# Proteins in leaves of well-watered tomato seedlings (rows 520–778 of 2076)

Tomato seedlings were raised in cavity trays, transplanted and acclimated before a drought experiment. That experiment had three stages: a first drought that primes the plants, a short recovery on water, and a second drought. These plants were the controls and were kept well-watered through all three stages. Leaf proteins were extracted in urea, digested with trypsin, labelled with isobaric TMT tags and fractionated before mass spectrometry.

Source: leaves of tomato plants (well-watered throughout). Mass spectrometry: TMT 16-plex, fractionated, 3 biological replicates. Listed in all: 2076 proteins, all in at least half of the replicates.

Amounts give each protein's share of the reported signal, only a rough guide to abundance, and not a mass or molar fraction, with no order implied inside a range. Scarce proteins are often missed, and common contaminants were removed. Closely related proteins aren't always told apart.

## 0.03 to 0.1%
A0A3Q7E8H4 (RRM domain-containing protein); A0A3Q7EJP2 (Protein RETICULATA-RELATED 4, chloroplastic); A0A3Q7ELT8 (Peptidase A1 domain-containing protein); A0A3Q7ELU4 (Uncharacterized protein); A0A3Q7EM11 (Peptidase A1 domain-containing protein); A0A3Q7EN75 (Uncharacterized protein); A0A3Q7EP74 (Cupin type-1 domain-containing protein); A0A3Q7EPU2 (Uncharacterized protein); A0A3Q7ERA8 (Lipoxygenase); A0A3Q7ES82 (UDP-glycosyltransferases domain-containing protein); A0A3Q7ETU0 (AAA+ ATPase domain-containing protein); A0A3Q7F2I8 (Uncharacterized protein).
A0A3Q7F2J4 (Uncharacterized protein); A0A3Q7F6L3 (phospholipase D); A0A3Q7F898 (peptidylprolyl isomerase); A0A3Q7F8A8 (Morc S5 domain-containing protein); A0A3Q7F959 (Major facilitator superfamily (MFS) profile domain-containing protein); A0A3Q7FAU0 (Peptidase M16 N-terminal domain-containing protein); A0A3Q7FFV1 (GYF domain-containing protein); A0A3Q7FN98 (Alanine--tRNA ligase); A0A3Q7FQ90 (RRM domain-containing protein); A0A3Q7FQR1 (Uncharacterized protein); A0A3Q7FRA5 (Glyceraldehyde-3-phosphate dehydrogenase); A0A3Q7FRI8 (Peptidase S49 domain-containing protein).
A0A3Q7FTP6 (J domain-containing protein); A0A3Q7FZS4 (Transmembrane 9 superfamily member); A0A3Q7G0X6 (sulfate adenylyltransferase); A0A3Q7G3L9 (Uncharacterized protein); A0A3Q7G6P9 (Ras-related protein Rab7); A0A3Q7G8Y6 (Uncharacterized protein); A0A3Q7GA54 (Peptidase S8/S53 domain-containing protein); A0A3Q7GDM4 (60S ribosomal protein L34); A0A3Q7GE03 (Myb-like domain-containing protein); A0A3Q7GHG2 (Uncharacterized protein); A0A3Q7GIC1 (Phragmoplastin); A0A3Q7GNK9 (ER membrane protein complex subunit 3).
A0A3Q7GR11 (Uncharacterized protein); A0A3Q7GRY5 (RRM domain-containing protein); A0A3Q7GRY8 (40S ribosomal protein S26); A0A3Q7GSZ7 (Ferritin); A0A3Q7GUA6 (TLDc domain-containing protein); A0A3Q7GVG1 (Acid phosphatase); A0A3Q7GWC2 (NADP-dependent oxidoreductase domain-containing protein); A0A3Q7GWK3 (adenylate kinase); A0A3Q7GZ60 (ASR4 protein); A0A3Q7GZX3 (Ribosomal protein L6 alpha-beta domain-containing protein); A0A3Q7H0F9 (Uncharacterized protein); A0A3Q7H1H4 (Carboxypeptidase).
A0A3Q7H2J9 (Pectate lyase); A0A3Q7H3K1 (MI domain-containing protein); A0A3Q7H4R7 (40S ribosomal protein S8); A0A3Q7H528 (G3BP-like protein); A0A3Q7H6X3 (CpSecY); A0A3Q7H898 (Dolichyl-diphosphooligosaccharide--protein glycosyltransferase subunit 2); A0A3Q7HBB2 (Beta-amylase); A0A3Q7HCE5 (Uncharacterized protein); A0A3Q7HF81 (Protein kinase domain-containing protein); A0A3Q7HGE4 (Chalcone-flavonone isomerase family protein); A0A3Q7HHE9 (peptidylprolyl isomerase); A0A3Q7HKZ6 (V-type proton ATPase subunit E).
A0A3Q7HLX5 (Histidine kinase/HSP90-like ATPase domain-containing protein); A0A3Q7HNA6 (polyribonucleotide nucleotidyltransferase); A0A3Q7HQY3 (MGS-like domain-containing protein); A0A3Q7HSR7 (Eukaryotic translation initiation factor 3 subunit G); A0A3Q7HT35 (Bifunctional inhibitor/plant lipid transfer protein/seed storage helical domain-containing protein); A0A3Q7HTA5 (Cytochrome P450); A0A3Q7HUY0 (Uncharacterized protein); A0A3Q7HV25 (trehalose-phosphatase); A0A3Q7HV69 (Uncharacterized protein); A0A3Q7HVI2 (Lysine--tRNA ligase); A0A3Q7HVM2 (Sodium/calcium exchanger membrane region domain-containing protein); A0A3Q7HWY2 (ER membrane protein complex subunit 1).
A0A3Q7HZ37 (1,4-alpha-glucan branching enzyme); A0A3Q7I041 (Adenylosuccinate lyase); A0A3Q7I4S3 (Uncharacterized protein); A0A3Q7I6B0 (Photosystem II D1 processing protein PSB27-H2, chloroplastic); A0A3Q7I877 (Uncharacterized protein); A0A3Q7I8N2 (Protein TIC 22-like, chloroplastic); A0A3Q7IB13 (Proteasome alpha-type subunits domain-containing protein); A0A3Q7IJ81 (EGF-like calcium-binding domain-containing protein); A0A3Q7ILY0 (Fructose-bisphosphate aldolase); A0A3Q7IM99 (60S ribosomal protein L13); A0A3Q7IQE6 (ACT domain-containing protein); A0A3Q7IRF5 (Starch synthase, chloroplastic/amyloplastic).
A0A3Q7ISE3 (Dehydroascorbate reductase); A0A3Q7IZW2 (Proteasome subunit beta type-4); A0A3Q7IZX2 (BOS complex subunit NCLN); A0A3Q7J0Q1 (indole-3-acetaldehyde oxidase); A0A3Q7J1J0 (Strictosidine synthase conserved region domain-containing protein); A0A3Q7J5N2 (Glucose-6-phosphate isomerase); A0A3Q7J6C9 (valine--tRNA ligase); A0A3Q7JEL1 (ATP citrate synthase); ABCC6 (ABC-type xenobiotic transporter) [A0A3Q7HKB1]; ABCI6 (ABC transporter domain-containing protein) [A0A3Q7GSA0]; ADH12A1 (Aldehyde dehydrogenase domain-containing protein) [A0A3Q7H0W4]; ADH3 (S-(hydroxymethyl)glutathione dehydrogenase) [D2Y3F4].
AGAL (Alpha-galactosidase) [A0A3Q7G376]; AGO4A (AGO4A) [K4AT92]; AMADH1 (Aminoaldehyde dehydrogenase 1) [Q56R04]; AN34 (Annexin) [O81536]; AN35 (Annexin) [A0A3Q7G528]; CAB13 (Chlorophyll a-b binding protein 13, chloroplastic) [P27489]; clpP2 (ATP-dependent Clp protease proteolytic subunit) [Q93YH0]; DEFL1 (Knottin scorpion toxin-like domain-containing protein) [A0A3Q7H3Y0]; DIG3 (Protein phosphatase 2C) [Q6QLU0]; FKBP20-2 (peptidylprolyl isomerase) [A0A3Q7IEY3]; GAME4 (Cytochrome P450) [A0A3Q7J325]; GATB (Glutamyl-tRNA(Gln) amidotransferase subunit B, chloroplastic/mitochondrial) [A0A3Q7I7R0].
GLO2 ((S)-2-hydroxy-acid oxidase) [A0A3Q7IAU4]; GME2 (GDP-mannose 3,5-epimerase) [C6K2L0]; GS2 (Glutamine synthetase) [A0A3Q7EI59]; GSH2 (Glutathione synthetase, chloroplastic) [O22494]; HO1 (Heme oxygenase 1) [Q94FW7]; IMP3 (Inositol monophosphatase 3) [P54928]; ISPF (2-C-methyl-D-erythritol 2,4-cyclodiphosphate synthase) [A0A3Q7HWC5]; K4BB06 (Proteasome subunit beta); K4CYU9 (30S ribosomal protein S15, chloroplastic); LAPA1 (Leucine aminopeptidase A1, chloroplastic) [Q10712]; LeXET2 (Xyloglucan endotransglucosylase/hydrolase) [Q9FZ05]; LHA1 (Plasma membrane ATPase 1) [P22180].
LOC100301921 (Phosphoinositide phospholipase C) [A0A3Q7GJM0]; LOC101055519 (alanine--glyoxylate transaminase) [G8Z261]; LOC101243954 (SKP1-like protein) [A0A3Q7IWT8]; LOC101244408 (Uncharacterized protein) [A0A3Q7HZL1]; LOC101244498 (Acetyltransferase component of pyruvate dehydrogenase complex) [A0A3Q7H441]; LOC101244648 (50S ribosomal protein L29, chloroplastic) [A0A3Q7FNM4]; LOC101244882 (Glycine cleavage system H protein) [A0A3Q7GUA2]; LOC101245505 (DM2 domain-containing protein) [A0A3Q7ES73]; LOC101245584 (Uncharacterized protein) [A0A3Q7EJA4]; LOC101245686 (Ribosomal protein) [A0A3Q7E9H4]; LOC101246094 (Uncharacterized protein) [A0A3Q7EQV5]; LOC101246121 (T-complex protein 1 subunit delta) [A0A3Q7FU69].
LOC101246562 (J domain-containing protein) [A0A3Q7F107]; LOC101247277 (cysteine desulfurase) [A0A3Q7FAS8]; LOC101247416 (Photosynthetic NDH subunit of subcomplex B 1, chloroplastic) [A0A3Q7FTQ8]; LOC101247801 (Ribosomal L28e/Mak16 domain-containing protein) [A0A3Q7FVJ9]; LOC101247914 (3-isopropylmalate dehydrogenase) [A0A3Q7GDA5]; LOC101248372 (Enoyl reductase (ER) domain-containing protein) [A0A3Q7JE01]; LOC101248617 (SUN domain-containing protein) [A0A3Q7EN03]; LOC101248838 (30S ribosomal protein S21, chloroplastic) [A0A3Q7F0J1]; LOC101248868 (Mg-protoporphyrin IX chelatase) [A0A3Q7FY87]; LOC101248875 (Proteasome subunit beta) [A0A3Q7GHJ1]; LOC101248936 (Mce/MlaD domain-containing protein) [A0A3Q7FT43]; LOC101249193 (Malic enzyme) [A0A3Q7IK00].
LOC101249351 (Endoplasmic reticulum vesicle transporter C-terminal domain-containing protein) [A0A3Q7GZY6]; LOC101249417 (Phosphoglycolate phosphatase) [A0A3Q7IQB7]; LOC101249905 (40S ribosomal protein S19) [A0A3Q7FTS1]; LOC101249944 (23 kDa subunit of oxygen evolving system of photosystem II) [A0A3Q7IKV0]; LOC101250133 (Uncharacterized protein) [A0A3Q7HDM6]; LOC101250301 (Uncharacterized protein) [A0A3Q7GFU2]; LOC101250583 (Germin-like protein) [A0A3Q7FWH1]; LOC101250778 (Ribosomal L28e/Mak16 domain-containing protein) [A0A3Q7JA54]; LOC101250846 (Triosephosphate isomerase, chloroplastic) [A0A3Q7IHG0]; LOC101250874 (50S ribosomal protein L18, chloroplastic) [A0A3Q7JDD9]; LOC101250902 (Mitochondrial outer membrane protein porin 4) [A0A3Q7H489]; LOC101250991 (Dolichyl-diphosphooligosaccharide--protein glycosyltransferase subunit 1) [A0A3Q7HHX7].
LOC101251020 (NADH dehydrogenase [ubiquinone] 1 alpha subcomplex subunit 6) [A0A3Q7ED34]; LOC101251054 (Lactoylglutathione lyase) [A0A3Q7FS97]; LOC101251157 (Protein kinase domain-containing protein) [A0A3Q7J7H0]; LOC101251312 (PGR5-like protein 1A, chloroplastic) [A0A3Q7HT62]; LOC101252219 (Ribosomal protein L14e domain-containing protein) [A0A3Q7J0J5]; LOC101252442 (NmrA-like domain-containing protein) [A0A3Q7EUY8]; LOC101252882 (Uncharacterized protein) [A0A3Q7GNI1]; LOC101253118 (LIMR family protein) [A0A3Q7HXI6]; LOC101253225 (DUF3700 domain-containing protein) [A0A3Q7EHY8]; LOC101253424 (DUF1499 domain-containing protein) [A0A3Q7EL73]; LOC101253483 (Transmembrane protein) [A0A3Q7GFD4]; LOC101253550 (FAD/NAD(P)-binding domain-containing protein) [A0A3Q7FAA6].
LOC101253829 (Alpha-N-acetylglucosaminidase) [A0A3Q7F2W9]; LOC101254257 (Protein kinase domain-containing protein) [A0A3Q7IR84]; LOC101254581 (ADP,ATP carrier protein) [A0A3Q7FV88]; LOC101254831 (Tubulin-specific chaperone A) [A0A3Q7F0D3]; LOC101254849 (Vicianin hydrolase-like) [A0A3Q7IFC2]; LOC101254999 (30S ribosomal protein S31, chloroplastic) [A0A3Q7GMT9]; LOC101255121 (NAD(P)H-quinone oxidoreductase subunit S, chloroplastic) [A0A3Q7HUX7]; LOC101255370 (Thylakoid membrane protein slr0575) [A0A3Q7FFZ8]; LOC101255644 (Steroid nuclear receptor, ligand-binding) [A0A3Q7FBW7]; LOC101255724 (GYF domain-containing protein) [A0A3Q7IV10]; LOC101255814 (Heme-binding protein 2) [A0A3Q7HG98]; LOC101255849 (Uncharacterized protein) [A0A3Q7IQ98].
LOC101256330 (Uncharacterized protein) [A0A3Q7EVT9]; LOC101256357 (Ras-related protein RABA1f) [A0A3Q7JSS8]; LOC101256394 (Proteasome subunit beta) [A0A3Q7H5A6]; LOC101256554 (Beta-glucosidase) [A0A3Q7J0Z8]; LOC101256652 (dolichyl-diphosphooligosaccharide--protein glycotransferase) [A0A3Q7J3H2]; LOC101256920 (Glycine-rich protein) [A0A3Q7I8W9]; LOC101257121 (60S ribosomal protein L21) [A0A3Q7IJQ0]; LOC101257306 (NADH:ubiquinone reductase (non-electrogenic)) [A0A3Q7J6V6]; LOC101257377 (4-hydroxyphenylpyruvate dioxygenase) [A0A3Q7HCX5]; LOC101257518 (magnesium-protoporphyrin IX monomethyl ester (oxidative) cyclase) [A0A3Q7IJU8]; LOC101257783 (GH18 domain-containing protein) [A0A3Q7H377]; LOC101257837 (ATP synthase protein I-related protein) [A0A3Q7J3T9].
LOC101258008 (60S ribosomal protein L22) [A0A3Q7ENP1]; LOC101258375 (Pectinesterase) [A0A3Q7GVZ8]; LOC101258820 (Carboxypeptidase) [A0A3Q7IZ37]; LOC101258916 (L-ascorbate oxidase) [A0A3Q7IYF8]; LOC101259227 (23 kDa subunit of oxygen evolving system of photosystem II) [A0A3Q7FSS5]; LOC101259292 (Translocon Sec61/SecY plug domain-containing protein) [A0A3Q7IAQ0]; LOC101259322 (Phospholipid:diacylglycerol acyltransferase) [A0A3Q7FW98]; LOC101259530 (Anthranilate phosphoribosyltransferase) [A0A3Q7G1P3]; LOC101260232 (Histone deacetylase complex subunit SAP18) [A0A3Q7GHU0]; LOC101260679 (Uncharacterized protein) [A0A3Q7IMR5]; LOC101261082 (Methionyl-tRNA formyltransferase, mitochondrial) [A0A3Q7FC90]; LOC101261350 (ATP-dependent Clp protease proteolytic subunit) [A0A3Q7HVD5].
LOC101261439 (Methyltransferase) [A0A3Q7HS61]; LOC101261599 (Ras-related protein Rab7) [A0A3Q7FVM4]; LOC101261642 (Aspartate aminotransferase) [A0A3Q7HNA9]; LOC101262127 (Bet v I/Major latex protein domain-containing protein) [A0A3Q7H5W0]; LOC101262296 (Miraculin-like) [A0A3Q7FR24]; LOC101262299 (geranylgeranyl diphosphate reductase) [A0A3Q7FSD7]; LOC101262660 (Reticulon-like protein) [A0A3Q7EM48]; LOC101262823 (Ribosomal protein L5 eukaryotic C-terminal domain-containing protein) [A0A3Q7H274]; LOC101263553 (Ras-related protein Rab7) [A0A3Q7ETC3]; LOC101263745 (Enoyl-CoA hydratase) [A0A3Q7EEW3]; LOC101263797 (Uncharacterized protein) [A0A3Q7FKE1]; LOC101263879 (3-hydroxyisobutyryl-CoA hydrolase) [A0A3Q7J3Z0].
LOC101263911 (Enoyl-CoA reductase) [A0A3Q7GNS4]; LOC101264114 (40S ribosomal protein S16) [A0A3Q7GU88]; LOC101264227 (Ribonuclease T(2)) [A0A3Q7H3Z1]; LOC101264237 (Peptidase A1 domain-containing protein) [K4CLT6]; LOC101264862 (Annexin D4-like) [A0A3Q7EM80]; LOC101265043 (glucose-6-phosphate 1-epimerase) [A0A3Q7H8W4]; LOC101265540 (Chloroplast envelope protein 1) [A0A3Q7H536]; LOC101265653 (Fatty acid desaturase domain-containing protein) [A0A3Q7H6B7]; LOC101265835 (Glutaredoxin domain-containing protein) [A0A3Q7H1V8]; LOC101266002 (Rhodanese domain-containing protein) [A0A3Q7FHI7]; LOC101266080 (Non-specific lipid-transfer protein) [K4D1U9]; LOC101266112 (Uncharacterized protein) [A0A3Q7FSL5].
LOC101266287 (Alpha-mannosidase) [A0A3Q7F8G5]; LOC101266349 (Thioredoxin domain-containing protein) [A0A3Q7HDI6]; LOC101266713 (Glyceraldehyde-3-phosphate dehydrogenase) [A0A3Q7FWE8]; LOC101266790 (Saccharopine dehydrogenase NADP binding domain-containing protein) [A0A3Q7IYU4]; LOC101266904 (RRM domain-containing protein) [A0A3Q7J201]; LOC101267841 (Peptidase S9 prolyl oligopeptidase catalytic domain-containing protein) [A0A3Q7EHH5]; LOC101267880 (PDZ domain-containing protein) [A0A3Q7JE42]; LOC101267919 (ATP-dependent Clp protease proteolytic subunit) [A0A3Q7HRB1]; LOC101267940 (Sialate O-acetylesterase domain-containing protein) [A0A3Q7EP61]; LOC101267989 (Protein CHUP1, chloroplastic) [A0A3Q7GBM0]; LOC101268297 (Photosystem I reaction center subunit N, chloroplastic) [A0A3Q7IFE9]; LOC101268332 (Armadillo-like repeats domain-containing protein) [A0A3Q7EXZ0].
LOC101268518 (Pectin acetylesterase) [A0A3Q7EQS7]; LOC101268820 (phenylalanine--tRNA ligase) [A0A3Q7FAJ4]; LOC543929 (Acyl carrier protein) [Q672Q9]; LOC544144 (Cysteine proteinase) [A0A3Q7GB74]; MFP1 (MAR-binding filament-like protein 1) [P93203]; PDS (15-cis-phytoene desaturase, chloroplastic/chromoplastic) [P28554]; PIP2-6 (Aquaporin PIP2-6) [A0A3Q7J0B2]; PMT4 (Polyol/monosaccharide transporter 4) [K4B3F9]; PTC52 (Rieske domain-containing protein) [A0A3Q7G300]; Q01412 (Glucan endo-1,3-beta-glucosidase A); rpl14 (Large ribosomal subunit protein uL14c) [Q2MI64]; rpl22 (Large ribosomal subunit protein uL22c) [Q2MI61].
rps2 (Small ribosomal subunit protein uS2c) [Q2MIB1]; SEND33 (Ferredoxin-1, chloroplastic) [Q43517]; TBG7 (Beta-galactosidase) [A0A3Q7FGZ9]; TFT7 (14-3-3 protein 7) [P93212]; THIC (Uncharacterized protein) [A0A3Q7GP23]; VDE (Violaxanthin de-epoxidase) [C0KZ34]; ZDS (Zeta-carotene desaturase, chloroplastic/chromoplastic) [Q9SE20].